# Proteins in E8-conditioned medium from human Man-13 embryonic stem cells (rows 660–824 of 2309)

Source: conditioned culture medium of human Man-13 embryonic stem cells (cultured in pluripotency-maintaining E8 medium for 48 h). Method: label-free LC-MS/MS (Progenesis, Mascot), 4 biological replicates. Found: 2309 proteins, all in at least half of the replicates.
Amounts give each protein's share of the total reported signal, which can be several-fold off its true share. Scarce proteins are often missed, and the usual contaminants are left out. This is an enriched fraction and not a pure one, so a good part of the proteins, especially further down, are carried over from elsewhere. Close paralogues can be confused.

RPS26 [A0A024RB14]: 0.017%; Glucosylceramidase (A0A068F579): 0.017%, seen in 2 of 4; 60S ribosomal protein L18 (RPL18) [J3QQ67]: 0.017%; Deoxycytidylate deaminase (DCTD) [P32321]: 0.017%; Collagen alpha-2(V) chain (COL5A2) [A0A087WYX9]: 0.017%; Splicing factor 3B subunit 3 (SF3B3) [Q15393]: 0.017%, known location: nucleus; Glutathione reductase, mitochondrial (GSR) [P00390]: 0.017%, known location: mitochondrion and cytoplasm; Metastasis associated 1 family, member 2, isoform CRA_a (MTA2) [A0A024R534]: 0.017%, seen in 2 of 4; Pre-B-cell colony enhancing factor 1, isoform CRA_a (PBEF1) [A0A0C4DFS8]: 0.017%; Cathepsin L, isoform CRA_a (CTSL) [A5PLM9]: 0.017%; Cochlin (COCH) [O43405]: 0.017%, known location: secreted and extracellular space; Histone deacetylase 1 (HDAC1) [Q13547]: 0.017%, known location: nucleus; Glycine cleavage system H protein, mitochondrial (GCSH) [P23434]: 0.017%, known location: mitochondrion.
ASNA1 [A0A087WXS7]: 0.017%; A-kinase anchor protein 12 (AKAP12) [Q02952]: 0.017%, known location: cytoplasm and cell cortex; RNA-binding protein EWS (EWSR1) [A0A0D9SFL3]: 0.017%; Discoidin, CUB and LCCL domain-containing protein 2 (DCBLD2) [Q96PD2]: 0.017%, known location: membrane; Serine/threonine-protein kinase PAK 2 (PAK2/PAK3) [Q13177]: 0.017%, known location: cytoplasm and nucleus; Nuclease sensitive element binding protein-1 (H0Y449): 0.016%, seen in 2 of 4; Ectonucleotide pyrophosphatase/phosphodiesterase family member 1 (ENPP1) [P22413]: 0.016%, known location: cell membrane and basolateral cell membrane; Ubiquitin carboxyl-terminal hydrolase 14 (USP14) [A6NJA2]: 0.016%; Aminoacyl tRNA synthase complex-interacting multifunctional protein 1 (AIMP1) [Q12904]: 0.016%, known location: nucleus and cytoplasm; Purine nucleoside phosphorylase (PNP) [P00491]: 0.016%, seen in 2 of 4, known location: cytoplasm; cDNA, FLJ95615, highly similar to Homo sapiens ubiquitin-activating enzyme E1C (UBA3 homolog, yeast)(UBE1C), mRNA (F8WF86): 0.016%; Protein disulfide-isomerase (P4HB) [H0Y3Z3]: 0.016%; Reticulocalbin-1 (RCN1) [Q15293]: 0.016%, known location: endoplasmic reticulum.
Aging-associated protein 1 (AAG1) [Q2TU89]: 0.016%, seen in 2 of 4; Neuroligin-3 (NLGN3) [Q9NZ94]: 0.016%, seen in 2 of 4, known location: cell membrane and synapse; Heterogeneous nuclear ribonucleoprotein U (HNRNPU) [Q00839]: 0.016%, known location: nucleus and chromosome; EH domain-binding protein 1 (EHBP1) [C9K0H9]: 0.016%, seen in 2 of 4; Small nuclear ribonucleoprotein Sm D1 (SNRPD1) [P62314]: 0.016%, known location: cytoplasm and cytosol; Zinc finger protein 64 (ZFP64) [Q9NTW7]: 0.016%, seen in 2 of 4, known location: nucleus; DAZ associated protein 1 isoform 1 (DAZAP1) [Q5IRN2]: 0.016%; 60S ribosomal protein L13 (RPL13) [Q6NZ55]: 0.016%; Calcium activated nucleotidase 1, isoform CRA_b (CANT1) [K7EN15]: 0.016%; Vesicle-associated membrane protein-associated protein A (VAPA/VAPB) [Q9P0L0]: 0.016%, known location: endoplasmic reticulum and cell membrane; Putative phospholipase B-like 2 (PLBD2) [Q8NHP8]: 0.016%, known location: lysosome; Cationic amino acid transporter 3 (SLC7A3) [Q8WY07]: 0.016%, known location: cell membrane; 40S ribosomal protein S15 (RPS15) [A0A0B4J2B4]: 0.016%.
Small ribosomal subunit protein uS11 (RPS14) [P62263]: 0.016%, known location: cytoplasm and nucleus; Keratin, type I cytoskeletal 18 (KRT18) [P05783]: 0.016%, known location: nucleus and cytoplasm; Adenosine 5'-monophosphoramidase HINT1 (HINT1) [P49773]: 0.016%, known location: cytoplasm and nucleus; Disintegrin and metalloproteinase domain-containing protein 22 (ADAM22) [Q9P0K1]: 0.016%, seen in 2 of 4, known location: cell membrane and cell projection; Chromosome 7 open reading frame 24 (C7orf24) [A0A090N7V5]: 0.016%; Serpin peptidase inhibitor, clade A (Alpha-1 antiproteinase, antitrypsin), member 5, isoform CRA_a (SERPINA5) [G3V264]: 0.016%; Tyrosine-protein kinase Fyn (FYN) [P06241]: 0.016%, seen in 2 of 4, known location: cytoplasm and nucleus; RPS4X protein (RPS4X) [Q96IR1]: 0.016%, seen in 2 of 4; Coronin (CORO1C) [B4E3S0]: 0.016%; Small ribosomal subunit protein uS10 (RPS20) [P60866]: 0.016%, known location: cytoplasm; Serine/threonine-protein phosphatase 2A activator (PTPA) [Q15257]: 0.015%, known location: cytoplasm and nucleus; Echinoderm microtubule-associated protein-like 5 (EML5) [Q05BV3]: 0.015%, seen in 2 of 4, known location: cytoplasm and cytoskeleton; Poly(U)-binding-splicing factor PUF60 (PUF60) [Q9UHX1]: 0.015%, known location: nucleus.
Heat shock 70 kDa protein 6 (HSPA6/HSPA7) [P17066]: 0.015%; Signal recognition particle 14 kDa protein (SRP14) [P37108]: 0.015%, known location: cytoplasm; Twisted gastrulation protein homolog 1 (TWSG1) [Q9GZX9]: 0.015%, known location: secreted; Destrin (DSTN) [P60981]: 0.015%; Uncharacterized protein (H7C5I2): 0.015%; Protein phosphatase 1G (PPM1G) [O15355]: 0.015%, known location: cytoplasm and membrane; Extracellular matrix organizing protein FRAS1 (FRAS1) [Q86XX4]: 0.015%, known location: cell membrane; Eukaryotic translation initiation factor 3 subunit L (EIF3L) [B0QY89]: 0.015%; Calsyntenin-3 (CLSTN3) [Q9BQT9]: 0.015%, known location: postsynaptic cell membrane and endoplasmic reticulum; FACT complex subunit SPT16 (SUPT16H) [Q9Y5B9]: 0.015%, known location: nucleus and chromosome; Prosaposin (PSAP) [A0A0J9YXB8]: 0.015%, seen in 2 of 4; ATP-dependent RNA helicase DDX1 (DDX1) [A0A087X2G1]: 0.015%; Ankyrin-3 (ANK3) [Q12955]: 0.015%, seen in 2 of 4, known location: cytoplasm and cytoskeleton.
NAD(P)H dehydrogenase, quinone 2, isoform CRA_a (NQO2) [A0A024QZT9]: 0.015%; Beta-hexosaminidase (HEXB) [A0A024RAJ6]: 0.015%; Zyxin (ZYX) [H0Y2Y8]: 0.015%; Septin-2 (SEPTIN2) [Q15019]: 0.015%, known location: cytoplasm and cytoskeleton; Coiled-coil domain-containing protein 58 (CCDC58) [C9JBU9]: 0.015%; Guanine nucleotide-binding protein subunit alpha-11 (GNA11) [P29992]: 0.015%, seen in 2 of 4, known location: cell membrane and cytoplasm; Renin receptor (ATP6AP2) [O75787]: 0.015%, seen in 2 of 4, known location: endoplasmic reticulum and lysosome; Ras-related protein Ral-A (RALA) [P11233]: 0.015%, seen in 2 of 4, known location: cell membrane and cleavage furrow; Transcription factor BTF3 (BTF3) [P20290]: 0.015%, known location: cytoplasm and nucleus; Dynein axonemal heavy chain 12 (DNAH12) [Q6ZR08]: 0.015%, seen in 2 of 4, known location: cytoplasm and cytoskeleton; High mobility group AT-hook 1, isoform CRA_b (HMGA1) [A0A024RCT9]: 0.015%; Ubiquitin-conjugating enzyme E2 E2 (UBE2E2) [C9J180]: 0.015%; cDNA FLJ46581 fis, clone THYMU3043200, highly similar to Splicing factor 3A subunit 3 (B3KY12): 0.014%.
Acid sphingomyelinase-like phosphodiesterase 3b (SMPDL3B) [Q92485]: 0.014%, known location: secreted and cell membrane; Filamin-C (FLNC) [Q14315]: 0.014%, known location: cytoplasm and membrane; LINE-1 type transposase domain-containing protein 1 (L1TD1) [Q5T7N2]: 0.014%; Midasin (MDN1) [Q9NU22]: 0.014%, seen in 2 of 4, known location: nucleus and nucleolus; Alpha-1,3-mannosyl-glycoprotein 2-beta-N-acetylglucosaminyltransferase (MGAT1) [P26572]: 0.014%, seen in 2 of 4, known location: Golgi and cytoplasm; Alpha-1,6-mannosylglycoprotein 6-beta-N-acetylglucosaminyltransferase A (MGAT5) [Q09328]: 0.014%, known location: Golgi and secreted; 3'(2'),5'-bisphosphate nucleotidase 1 (BPNT1) [O95861]: 0.014%, seen in 2 of 4; Ribose-phosphate pyrophosphokinase 3 (PRPS1L1) [P21108]: 0.014%, seen in 2 of 4; Translin-associated factor X, isoform CRA_c (TSNAX) [A0A024R3V8]: 0.014%; Biglycan (BGN) [P21810]: 0.014%, known location: secreted and extracellular space; Importin-8 (IPO8) [O15397]: 0.014%, seen in 2 of 4, known location: cytoplasm and nucleus; Damage-control phosphatase ARMT1 (ARMT1) [Q9H993]: 0.014%; MAM domain-containing protein 2 (MAMDC2) [A0A0G2JQ91]: 0.014%.
Heat shock-related 70 kDa protein 2 (HSPA2) [P54652]: 0.014%, known location: cytoplasm and cytoskeleton; Neurosecretory protein VGF (VGF) [O15240]: 0.014%, known location: secreted and cytoplasmic vesicle; Ubiquitin-conjugating enzyme E2 K (UBE2K) [P61086]: 0.014%, known location: cytoplasm; cDNA, FLJ93750, Homo sapiens DEAD (Asp-Glu-Ala-Asp) box polypeptide 6 (DDX6), mRNA (B2R858): 0.014%; Eukaryotic translation initiation factor 3 subunit G (EIF3G) [O75821]: 0.014%, known location: cytoplasm and nucleus; Solute carrier family 2, facilitated glucose transporter member 1 (SLC2A1) [P11166]: 0.014%, known location: cell membrane and melanosome; Heparin-binding protein HBp15 (K7ERI7): 0.014%, seen in 2 of 4; cDNA, FLJ94440, highly similar to Homo sapiens chaperonin containing TCP1, subunit 6A (zeta 1)(CCT6A), mRNA (A1JUI8): 0.014%, seen in 2 of 4; cDNA FLJ51896, highly similar to Glia-derived nexin (C9JN98): 0.014%, seen in 2 of 4; Nudix (Nucleoside diphosphate linked moiety X)-type motif 21, isoform CRA_a (NUDT21) [H3BV41]: 0.014%; Hydrocephalus-inducing protein homolog (HYDIN) [Q4G0P3]: 0.014%, seen in 2 of 4, known location: cell projection and cilium; Metalloproteinase inhibitor 4 (TIMP4) [Q99727]: 0.013%, known location: secreted; Eukaryotic translation initiation factor 4 gamma 3 (EIF4G3) [O43432]: 0.013%, seen in 2 of 4.
Cystathionine beta-synthase-like protein (CBSL) [C9JMA6]: 0.013%; BRCA1-associated protein (BRAP) [Q7Z569]: 0.013%, seen in 2 of 4, known location: cytoplasm; Kinesin heavy chain isoform 5A (KIF5A) [Q12840]: 0.013%, seen in 2 of 4, known location: cytoplasm and perinuclear region; Obg-like ATPase 1 (OLA1) [Q9NTK5]: 0.013%, known location: cytoplasm and nucleus; Proline synthase co-transcribed bacterial homolog protein (PROSC) [PROSC_HUMAN]: 0.013%, seen in 2 of 4; Bifunctional purine biosynthesis protein PURH (ATIC) [H7C1S2]: 0.013%, seen in 2 of 4; ARP3 actin-related protein 3 homolog (Yeast), isoform CRA_a (ACTR3) [B4DT29]: 0.013%; Negative elongation factor E (NELFE) [P18615]: 0.013%, seen in 2 of 4, known location: nucleus and chromosome; Sorcin (SRI) [C9J0K6]: 0.013%; Interferon induced transmembrane protein 1 (9-27), isoform CRA_a (IFITM1) [A0A024R210]: 0.013%; Gamma-enolase (ENO2) [P09104]: 0.013%, known location: cytoplasm and cell membrane; Proteasome subunit beta type-2 (PSMB2) [P49721]: 0.013%, known location: cytoplasm and nucleus; Carboxypeptidase E (CPE) [P16870]: 0.013%, known location: cytoplasmic vesicle and secretory vesicle.
Pleiotrophin (Heparin binding growth factor 8, neurite growth-promoting factor 1), isoform CRA_a (PTN) [A0A024R778]: 0.013%; Glypican-3 (GPC3) [P51654]: 0.013%, known location: cell membrane; Ribosomal protein L27a (RPL27A) [Q6NZ52]: 0.013%; Heterogeneous nuclear ribonucleoproteins C1/C2 (HNRNPC) [P07910]: 0.013%, known location: nucleus; Hyaluronan and proteoglycan link protein 3, isoform CRA_a (HAPLN3) [H3BRY4]: 0.013%; Formin-binding protein 1-like (FNBP1L) [Q5T0N5]: 0.013%, known location: cytoplasm and cytoskeleton; Clathrin light chain A (CLTA) [P09496]: 0.013%, known location: cytoplasmic vesicle membrane and membrane; Dihydropteridine reductase (QDPR) [P09417]: 0.013%; Casein kinase II subunit beta (CSNK2B) [N0E4C7]: 0.013%; Actin-like protein 6A (ACTL6A) [O96019]: 0.013%, known location: nucleus; Prolylcarboxypeptidase (Angiotensinase C), isoform CRA_a (PRCP) [B3KR26]: 0.013%; Connective tissue growth factor (CTGF) [Q5M8T4]: 0.013%, seen in 2 of 4; Cold shock domain containing E1, RNA-binding, isoform CRA_a (CSDE1) [A0A024R0E2]: 0.013%.
Sorbitol dehydrogenase (SORD) [Q00796]: 0.013%, known location: mitochondrion and cell projection; Protein disulfide-isomerase A6 (PDIA6) [Q15084]: 0.013%, known location: endoplasmic reticulum and cell membrane; Histone deacetylase 2 (HDAC2) [Q92769]: 0.013%, known location: nucleus and cytoplasm; Peptidyl-prolyl cis-trans isomerase D (PPID) [Q08752]: 0.013%, known location: cytoplasm and nucleus; Adenylate kinase 2, mitochondrial (AK2) [P54819]: 0.013%, known location: mitochondrion; 60S ribosomal protein L8 (RPL8) [G3V1A1]: 0.012%; Eukaryotic translation initiation factor 6 (EIF6) [P56537]: 0.012%, known location: cytoplasm and nucleus; M-phase phosphoprotein 9 (MPHOSPH9) [H0YFS3]: 0.012%; WD repeat domain 77, isoform CRA_a (WDR77) [H0Y711]: 0.012%; Serine/threonine-protein phosphatase (Q53FR0): 0.012%, seen in 2 of 4; Ribonuclease T2 (RNASET2) [A0A087WZM2]: 0.012%, seen in 2 of 4; Neuroligin-2 (NLGN2/NLGN4Y) [Q8NFZ4]: 0.012%, known location: cell membrane and postsynaptic cell membrane; Large ribosomal subunit protein uL4 (RPL4) [P36578]: 0.012%, seen in 2 of 4, known location: cytoplasm.
Eukaryotic translation initiation factor 3 subunit D (EIF3D) [O15371]: 0.012%, known location: cytoplasm; Programmed cell death protein 10 (PDCD10) [H7C5M9]: 0.012%; Semaphorin-4C (SEMA4C) [Q9C0C4]: 0.012%, known location: postsynaptic density membrane and cytoplasmic vesicle; Brain acid soluble protein 1 (BASP1) [P80723]: 0.012%, known location: cell membrane and cell projection; Histone H2A (A2RUA4): 0.012%, seen in 2 of 4; Proteasome subunit beta type (Q5TBG5): 0.012%, seen in 2 of 4; Alpha-galactosidase A (GLA) [P06280]: 0.012%, known location: lysosome; S-formylglutathione hydrolase (ESD) [P10768]: 0.012%, known location: cytoplasm and cytoplasmic vesicle; Low molecular weight phosphotyrosine protein phosphatase (ACP1) [P24666]: 0.012%, known location: cytoplasm; Matrilin 2, isoform CRA_b (MATN2) [H0YBJ4]: 0.012%; Fibrillin-1 (FBN1) [P35555]: 0.012%, seen in 2 of 4, known location: secreted and extracellular space; FAM21A protein (FAM21A) [B7ZME8]: 0.012%, seen in 2 of 4; 28 kDa heat- and acid-stable phosphoprotein (PDAP1) [Q13442]: 0.012%.
Polypeptide N-acetylgalactosaminyltransferase (GALNT1) [K7EJV8]: 0.012%; Matrilin-3 (MATN3) [O15232]: 0.012%, known location: secreted; Small nuclear ribonucleoprotein-associated proteins B and B' (SNRPB) [P14678]: 0.012%, known location: cytoplasm and cytosol; Neuropilin-2 (NRP2) [O60462]: 0.012%, known location: membrane and secreted; Aminopeptidase B (RNPEP) [Q9H4A4]: 0.012%, known location: secreted; Huntingtin interacting protein E, isoform CRA_a (HYPE) [A0A024RBM8]: 0.012%, seen in 2 of 4; Neurolysin, mitochondrial (NLN) [Q9BYT8]: 0.012%, known location: mitochondrion and cytoplasm; Dynein light chain 2, cytoplasmic (DYNLL2) [Q96FJ2]: 0.012%, known location: cytoplasm and cytoskeleton; PR domain-containing protein 11 (PRDM11) [Q9NQV5]: 0.012%, seen in 2 of 4, known location: nucleus and cytoplasm.